Title: Bos taurus H4C9 (Histone H4)

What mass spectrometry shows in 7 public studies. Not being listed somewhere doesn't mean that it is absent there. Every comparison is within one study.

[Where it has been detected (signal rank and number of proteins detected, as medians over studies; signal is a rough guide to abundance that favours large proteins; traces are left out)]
* oocytes | no. 18 of 560 (1 study)
* sperm | no. 110 of 2500 (1 study)
* longissimus thoracis muscle | no. 94 of 600 (1 study)
* blastocyst | no. 190 of 2000 (1 study)
* corpus luteum | no. 880 of 1700 (1 study)

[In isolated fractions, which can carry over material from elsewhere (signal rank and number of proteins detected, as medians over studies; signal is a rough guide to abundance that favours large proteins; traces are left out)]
* endometrium, decellularized extracellular matrix | no. 66 of 1900 (1 study)
* ovarian cortex, decellularized extracellular matrix | no. 69 of 1900 (1 study)
* oviduct, decellularized extracellular matrix | no. 92 of 2500 (1 study)
* ovarian medulla, decellularized extracellular matrix | no. 110 of 2200 (1 study)
* blood serum, filter-retained particles | no. 200 of 1100 (1 study)

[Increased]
* corpus luteum of German Fleckvieh dairy cows; estrous cycle day >18 vs day 13-17 (regression): 4.6-fold (n=8)

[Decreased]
* corpus luteum of German Fleckvieh dairy cows; estrous cycle day 8-12 vs day 5-7: 1.9-fold (n=8)